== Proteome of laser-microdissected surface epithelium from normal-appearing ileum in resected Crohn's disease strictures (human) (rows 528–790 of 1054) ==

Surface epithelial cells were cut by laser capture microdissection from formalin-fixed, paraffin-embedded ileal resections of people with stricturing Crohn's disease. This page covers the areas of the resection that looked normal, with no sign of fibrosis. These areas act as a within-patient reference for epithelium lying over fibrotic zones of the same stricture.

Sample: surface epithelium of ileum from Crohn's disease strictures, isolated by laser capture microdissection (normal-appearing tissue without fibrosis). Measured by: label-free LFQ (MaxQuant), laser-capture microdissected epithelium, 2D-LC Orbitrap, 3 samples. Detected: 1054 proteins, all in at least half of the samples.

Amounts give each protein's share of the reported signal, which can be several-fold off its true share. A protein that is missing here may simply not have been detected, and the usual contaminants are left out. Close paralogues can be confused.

Rank	Gene name	Description	Share (ppm)	Detected in
528	ACE	Angiotensin-converting enzyme	190	2/3
529	HNRNPUL2	Heterogeneous nuclear ribonucleoprotein U-like protein 2	190	3/3
530	MEP1B	Meprin A subunit beta	190	2/3
531	HLA-B	HLA class I histocompatibility antigen, B alpha chain	190	3/3
532	PSMA1	Proteasome subunit alpha type-1	190	3/3
533	HDLBP	Vigilin	190	3/3
534	FBN1	Fibrillin-1	190	3/3
535	RPL24	Large ribosomal subunit protein eL24	190	3/3
536	NUMA1	Nuclear mitotic apparatus protein 1	190	3/3
537	CASP1	Caspase-1	190	3/3
538	LTA4H	Leukotriene A-4 hydrolase	190	3/3
539	RAB2A/RAB2B	Ras-related protein Rab-2A	190	3/3
540	RPL3	Large ribosomal subunit protein uL3	190	3/3
541	NONO	Non-POU domain-containing octamer-binding protein	190	3/3
542	RPL27	Large ribosomal subunit protein eL27	190	3/3
543	CRYL1	Lambda-crystallin homolog	190	3/3
544	CISD1	CDGSH iron-sulfur domain-containing protein 1	180	3/3
545	AIFM1	Apoptosis-inducing factor 1, mitochondrial	180	3/3
546	MATR3	Matrin-3	180	3/3
547	EPS8	Epidermal growth factor receptor kinase substrate 8	180	3/3
548	ARCN1	Coatomer subunit delta	180	3/3
549	GLOD4	Glyoxalase domain-containing protein 4	180	3/3
550	HNRNPL	Heterogeneous nuclear ribonucleoprotein L	180	3/3
551	S100A14	Protein S100-A14	180	3/3
552	UGGT1	UDP-glucose:glycoprotein glucosyltransferase 1	180	3/3
553	PSMA5	Proteasome subunit alpha type-5	180	3/3
554	APOBR	Apolipoprotein B receptor	180	2/3
555	ATIC	Bifunctional purine biosynthesis protein ATIC	180	3/3
556	FABP5	Fatty acid-binding protein 5	180	3/3
557	RAP1B/RAP1BL	Ras-related protein Rap-1b	180	3/3
558	CLIC5	Chloride intracellular channel protein 5	180	3/3
559	PSMB8	Proteasome subunit beta type-8	170	3/3
560	SERBP1	SERPINE1 mRNA-binding protein 1	170	3/3
561	CAMK2D	Calcium/calmodulin-dependent protein kinase type II subunit delta	170	3/3
562	PDHA1	Pyruvate dehydrogenase E1 component subunit alpha, somatic form, mitochondrial	170	3/3
563	PYGB	Glycogen phosphorylase, brain form	170	3/3
564	EPS8L2	Epidermal growth factor receptor kinase substrate 8-like protein 2	170	3/3
565	ARPC2	Actin-related protein 2/3 complex subunit 2	170	3/3
566	NNT	NAD(P) transhydrogenase, mitochondrial	170	3/3
567	EPRS1	Bifunctional glutamate/proline--tRNA ligase	170	3/3
568	LAMB3	Laminin subunit beta-3	170	2/3
569	IGHM	Immunoglobulin heavy constant mu	170	3/3
570	RPL31	Large ribosomal subunit protein eL31	170	2/3
571	GBP1	Guanylate-binding protein 1	170	3/3
572	NDUFA13	NADH dehydrogenase [ubiquinone] 1 alpha subcomplex subunit 13	170	3/3
573	ACAT1	Acetyl-CoA acetyltransferase, mitochondrial	170	3/3
574	RCN1	Reticulocalbin-1	170	3/3
575	CYP27A1	Sterol 26-hydroxylase, mitochondrial	160	3/3
576	DPYSL2	Dihydropyrimidinase-related protein 2	160	3/3
577	RAB14	Ras-related protein Rab-14	160	3/3
578	SSR1	Translocon-associated protein subunit alpha	160	3/3
579	MUC13	Mucin-13	160	2/3
580	EIF4A2	Eukaryotic initiation factor 4A-II	160	3/3
581	COL1A1	Collagen alpha-1(I) chain	160	2/3
582	LETM1	Mitochondrial proton/calcium exchanger protein	160	3/3
583	NDUFA9	NADH dehydrogenase [ubiquinone] 1 alpha subcomplex subunit 9, mitochondrial	160	3/3
584	RPL23A	Large ribosomal subunit protein uL23	160	3/3
585	DNAJB11	DnaJ homolog subfamily B member 11	160	3/3
586	RPS16	Small ribosomal subunit protein uS9	160	2/3
587	CCT7	T-complex protein 1 subunit eta	160	3/3
588	TALDO1	Transaldolase	160	3/3
589	TPP1	Tripeptidyl-peptidase 1	160	3/3
590	RPL14	Large ribosomal subunit protein eL14	160	2/3
591	PFKP	ATP-dependent 6-phosphofructokinase, platelet type	160	3/3
592	CCT6A	T-complex protein 1 subunit zeta	160	3/3
593	DCTN2	Dynactin subunit 2	160	3/3
594	HPGD	15-hydroxyprostaglandin dehydrogenase [NAD(+)]	160	3/3
595	CRAT	Carnitine O-acetyltransferase	150	3/3
596	KHDRBS1	KH domain-containing, RNA-binding, signal transduction-associated protein 1	150	3/3
597	LGALS2	Galectin-2	150	2/3
598	CYBRD1	Plasma membrane ascorbate-dependent reductase CYBRD1	150	2/3
599	NARS1	Asparagine--tRNA ligase, cytoplasmic	150	3/3
600	SURF4	Surfeit locus protein 4	150	2/3
601	SFN	14-3-3 protein sigma	150	3/3
602	ANK3	Ankyrin-3	150	3/3
603	DHX15	ATP-dependent RNA helicase DHX15	150	3/3
604	NIBAN2	Protein Niban 2	150	2/3
605	CYB5B	Cytochrome b5 type B	150	3/3
606	EHD4	EH domain-containing protein 4	150	3/3
607	FUS/TAF15	RNA-binding protein FUS	150	3/3
608	PLCB3	1-phosphatidylinositol 4,5-bisphosphate phosphodiesterase beta-3	150	3/3
609	MAP4	Microtubule-associated protein 4	150	3/3
610	NAPRT	Nicotinate phosphoribosyltransferase	150	3/3
611	ABCB1	ATP-dependent translocase ABCB1	140	3/3
612	FUBP1	Far upstream element-binding protein 1	140	3/3
613	PDLIM5	PDZ and LIM domain protein 5	140	3/3
614	RPL23	Large ribosomal subunit protein uL14	140	2/3
615	DDOST	Dolichyl-diphosphooligosaccharide--protein glycosyltransferase 48 kDa subunit	140	3/3
616	KARS1	Lysine--tRNA ligase	140	3/3
617	CD74	HLA class II histocompatibility antigen gamma chain	140	2/3
618	SLC25A1	Tricarboxylate transport protein, mitochondrial	140	3/3
619	RPS2	Small ribosomal subunit protein uS5	140	2/3
620	HLA-DRA	HLA class II histocompatibility antigen, DR alpha chain	140	2/3
621	RAB10	Ras-related protein Rab-10	140	3/3
622	PYCARD	Apoptosis-associated speck-like protein containing a CARD	140	3/3
623	HSPA4	Heat shock 70 kDa protein 4	140	3/3
624	RPL4	Large ribosomal subunit protein uL4	140	2/3
625	TPD52L2	Tumor protein D54	140	3/3
626	RPL19	Large ribosomal subunit protein eL19	140	3/3
627	RPL21	Large ribosomal subunit protein eL21	140	3/3
628	JCHAIN	Immunoglobulin J chain	140	3/3
629	CAND1	Cullin-associated NEDD8-dissociated protein 1	140	3/3
630	MAOB	Amine oxidase [flavin-containing] B	130	2/3
631	GNAI3	Guanine nucleotide-binding protein G(i) subunit alpha-3	130	3/3
632	NDUFV2	NADH dehydrogenase [ubiquinone] flavoprotein 2, mitochondrial	130	2/3
633	PARK7	Parkinson disease protein 7	130	3/3
634	PPM1A	Protein phosphatase 1A	130	3/3
635	GOT1	Aspartate aminotransferase, cytoplasmic	130	3/3
636	SNRPD3	Small nuclear ribonucleoprotein Sm D3	130	3/3
637	POR	NADPH--cytochrome P450 reductase	130	3/3
638	CRYZ	Quinone oxidoreductase	130	2/3
639	PSAP	Prosaposin	130	3/3
640	TM9SF2	Transmembrane 9 superfamily member 2	130	3/3
641	HSPG2	Basement membrane-specific heparan sulfate proteoglycan core protein	130	3/3
642	RPS11	Small ribosomal subunit protein uS17	130	3/3
643	TXNDC17	Thioredoxin domain-containing protein 17	130	3/3
644	LAD1	Ladinin-1	130	3/3
645	ILF2	Interleukin enhancer-binding factor 2	130	3/3
646	HIBCH	3-hydroxyisobutyryl-CoA hydrolase, mitochondrial	130	3/3
647	S100A11	Protein S100-A11	130	3/3
648	ERP29	Endoplasmic reticulum resident protein 29	130	3/3
649	PPA2	Inorganic pyrophosphatase 2, mitochondrial	130	3/3
650	DDAH1	N(G),N(G)-dimethylarginine dimethylaminohydrolase 1	130	3/3
651	ANXA13	Annexin A13	130	2/3
652	NSF	Vesicle-fusing ATPase	130	3/3
653	CYP3A5	Cytochrome P450 3A5	130	2/3
654	GSR	Glutathione reductase, mitochondrial	130	3/3
655	PKP3	Plakophilin-3	130	3/3
656	AZGP1	Zinc-alpha-2-glycoprotein	130	2/3
657	RARS1	Arginine--tRNA ligase, cytoplasmic	130	3/3
658	DGAT1	Diacylglycerol O-acyltransferase 1	130	3/3
659	CCT5	T-complex protein 1 subunit epsilon	120	3/3
660	PRKAR2A	cAMP-dependent protein kinase type II-alpha regulatory subunit	120	3/3
661	DDX5	Probable ATP-dependent RNA helicase DDX5	120	3/3
662	DDX1	ATP-dependent RNA helicase DDX1	120	3/3
663	DYNC1LI2	Cytoplasmic dynein 1 light intermediate chain 2	120	3/3
664	SF3B3	Splicing factor 3B subunit 3	120	3/3
665	OTUB1	Ubiquitin thioesterase OTUB1	120	3/3
666	SCARB2	Lysosome membrane protein 2	120	3/3
667	SSR4	Translocon-associated protein subunit delta	120	3/3
668	ARL1	ADP-ribosylation factor-like protein 1	120	3/3
669	PDLIM2	PDZ and LIM domain protein 2	120	2/3
670	UBE2V1/UBE2V2	Ubiquitin-conjugating enzyme E2 variant 1	120	3/3
671	GIPC1	PDZ domain-containing protein GIPC1	120	3/3
672	PC	Pyruvate carboxylase, mitochondrial	120	3/3
673	MCU	Calcium uniporter protein, mitochondrial	120	3/3
674	SYNCRIP	Heterogeneous nuclear ribonucleoprotein Q	120	3/3
675	CHP1	Calcineurin B homologous protein 1	120	3/3
676	LLGL2	LLGL scribble cell polarity complex component 2	120	3/3
677	TNC	Tenascin	120	2/3
678	NDUFV1	NADH dehydrogenase [ubiquinone] flavoprotein 1, mitochondrial	120	3/3
679	NDUFB11	NADH dehydrogenase [ubiquinone] 1 beta subcomplex subunit 11, mitochondrial	120	3/3
680	TTC38	Tetratricopeptide repeat protein 38	120	2/3
681	YWHAH	14-3-3 protein eta	120	3/3
682	KPNB1	Importin subunit beta-1	120	2/3
683	VPS35	Vacuolar protein sorting-associated protein 35	120	3/3
684	RPL8	Large ribosomal subunit protein uL2	120	3/3
685	HSD17B10	3-hydroxyacyl-CoA dehydrogenase type-2	110	3/3
686	ETFDH	Electron transfer flavoprotein-ubiquinone oxidoreductase, mitochondrial	110	3/3
687	YWHAG	14-3-3 protein gamma	110	2/3
688	COTL1	Coactosin-like protein	110	3/3
689	CAPN2	Calpain-2 catalytic subunit	110	3/3
690	AOC1	Diamine oxidase [copper-containing]	110	3/3
691	MEP1A	Meprin A subunit alpha	110	2/3
692	SLC3A1	Amino acid transporter heavy chain SLC3A1	110	2/3
693	CARMIL1	F-actin-uncapping protein LRRC16A	110	3/3
694	UBE2K	Ubiquitin-conjugating enzyme E2 K	110	3/3
695	COX6B1	Cytochrome c oxidase subunit 6B1	110	3/3
696	TYMP	Thymidine phosphorylase	110	3/3
697	FAM120A	Constitutive coactivator of PPAR-gamma-like protein 1	110	3/3
698	TJP2	Tight junction protein 2	110	3/3
699	HNRNPUL1	Heterogeneous nuclear ribonucleoprotein U-like protein 1	110	3/3
700	EML4	Echinoderm microtubule-associated protein-like 4	110	3/3
701	VAPB	Vesicle-associated membrane protein-associated protein B/C	110	3/3
702	GLG1	Golgi apparatus protein 1	110	3/3
703	VDAC1	Non-selective voltage-gated ion channel VDAC1	110	3/3
704	TCP1	T-complex protein 1 subunit alpha	110	3/3
705	NANS	N-acetylneuraminate-9-phosphate synthase	110	2/3
706	CAPG	Macrophage-capping protein	110	3/3
707	XPNPEP2	Xaa-Pro aminopeptidase 2	110	2/3
708	VILL	Villin-like protein	110	3/3
709	CHMP4B	Charged multivesicular body protein 4b	110	3/3
710	ACSF2	Medium-chain acyl-CoA ligase ACSF2, mitochondrial	110	3/3
711	RNASE2	Non-secretory ribonuclease	110	3/3
712	TPM2	Tropomyosin beta chain	110	3/3
713	BDH2	Dehydrogenase/reductase SDR family member 6	110	3/3
714	TRAP1	Heat shock protein 75 kDa, mitochondrial	110	3/3
715	PDCD6	Programmed cell death protein 6	110	3/3
716	AHCY	Adenosylhomocysteinase	100	3/3
717	RNF213	E3 ubiquitin-protein ligase RNF213	100	2/3
718	TPT1	Translationally-controlled tumor protein	100	2/3
719	GPD2	Glycerol-3-phosphate dehydrogenase, mitochondrial	100	3/3
720	PPA1	Inorganic pyrophosphatase	100	3/3
721	KLC4	Kinesin light chain 4	100	3/3
722	BCAS1	Breast carcinoma-amplified sequence 1	100	3/3
723	MYO18A	Unconventional myosin-XVIIIa	100	3/3
724	LTF	Lactotransferrin	100	2/3
725	PCBP2	Poly(rC)-binding protein 2	100	3/3
726	CDC37	Hsp90 co-chaperone Cdc37	100	2/3
727	ANXA6	Annexin A6	100	2/3
728	XPO1	Exportin-1	99	3/3
729	ATP6V1A	V-type proton ATPase catalytic subunit A	99	3/3
730	MAT2A	S-adenosylmethionine synthase isoform type-2	99	3/3
731	LPP	Lipoma-preferred partner	98	3/3
732	ARFIP1	Arfaptin-1	98	3/3
733	PSMC3	26S proteasome regulatory subunit 6A	98	3/3
734	SF3B2	Splicing factor 3B subunit 2	98	3/3
735	GLS	Glutaminase kidney isoform, mitochondrial	97	2/3
736	PMM2	Phosphomannomutase 2	96	3/3
737	TAGLN	Transgelin	96	2/3
738	APEX1	DNA repair nuclease/redox regulator APEX1	95	3/3
739	USP5	Ubiquitin carboxyl-terminal hydrolase 5	95	3/3
740	ALDH7A1	Alpha-aminoadipic semialdehyde dehydrogenase	95	3/3
741	CYP2S1	Cytochrome P450 2S1	95	2/3
742	CLTB	Clathrin light chain B	95	3/3
743	SFXN1	Sideroflexin-1	94	3/3
744	BAX	Apoptosis regulator BAX	94	3/3
745	SLC25A3	Solute carrier family 25 member 3	94	2/3
746	KIF13B	Kinesin-like protein KIF13B	94	3/3
747	EIF2S2	Eukaryotic translation initiation factor 2 subunit 2	94	3/3
748	ATP2B1	Plasma membrane calcium-transporting ATPase 1	93	3/3
749	PACSIN2	Protein kinase C and casein kinase substrate in neurons protein 2	93	3/3
750	DARS1	Aspartate--tRNA ligase, cytoplasmic	92	3/3
751	GALNT7	N-acetylgalactosaminyltransferase 7	92	3/3
752	NIT1	Deaminated glutathione amidase	92	3/3
753	FASN	Fatty acid synthase	92	3/3
754	GLO1	Lactoylglutathione lyase	91	2/3
755	PDCD4	Programmed cell death protein 4	91	2/3
756	RPS17	Small ribosomal subunit protein eS17	91	3/3
757	STAT1	Signal transducer and activator of transcription 1-alpha/beta	91	3/3
758	CLDN3	Claudin-3	90	3/3
759	TRIM28	Transcription intermediary factor 1-beta	90	3/3
760	TWF1	Twinfilin-1	90	3/3
761	HSDL2	Hydroxysteroid dehydrogenase-like protein 2	89	3/3
762	ITGB1	Integrin beta-1	88	3/3
763	RPL9	Large ribosomal subunit protein uL6	88	2/3
764	NPEPPS/NPEPPSL1	Puromycin-sensitive aminopeptidase	87	3/3
765	CDHR2	Cadherin-related family member 2	87	2/3
766	ACOT1/ACOT2	Acyl-coenzyme A thioesterase 1	86	3/3
767	ABHD11	sn-1-specific diacylglycerol lipase ABHD11	85	3/3
768	EMILIN1	EMILIN-1	85	3/3
769	RPL30	Large ribosomal subunit protein eL30	84	3/3
770	INF2	Inverted formin-2	84	3/3
771	TMOD3	Tropomodulin-3	83	3/3
772	EIF4G1	Eukaryotic translation initiation factor 4 gamma 1	83	3/3
773	SF3B1	Splicing factor 3B subunit 1	82	3/3
774	GIPC2	PDZ domain-containing protein GIPC2	82	3/3
775	EHHADH	Peroxisomal bifunctional enzyme	82	3/3
776	HTATIP2	Protein HTATIP2	82	3/3
777	VAMP8	Vesicle-associated membrane protein 8	81	3/3
778	ITGA6	Integrin alpha-6	81	3/3
779	CORO1A	Coronin-1A	81	3/3
780	RPL32	Large ribosomal subunit protein eL32	80	2/3
781	UBE2NL/UBE2N	Putative ubiquitin-conjugating enzyme E2 N-like	80	2/3
782	SEC31A	Protein transport protein Sec31A	79	2/3
783	TMED7	Transmembrane emp24 domain-containing protein 7	78	3/3
784	DHRS4/DHRS4L1/DHRS4L2	Dehydrogenase/reductase SDR family member 4	78	3/3
785	SNRNP70	U1 small nuclear ribonucleoprotein 70 kDa	78	3/3
786	AARS1	Alanine--tRNA ligase, cytoplasmic	77	3/3
787	PCYT1A	Choline-phosphate cytidylyltransferase A	77	3/3
788	GALM	Galactose mutarotase	77	3/3
789	UQCRB	Cytochrome b-c1 complex subunit 7	77	2/3
790	ARHGAP1	Rho GTPase-activating protein 1	77	3/3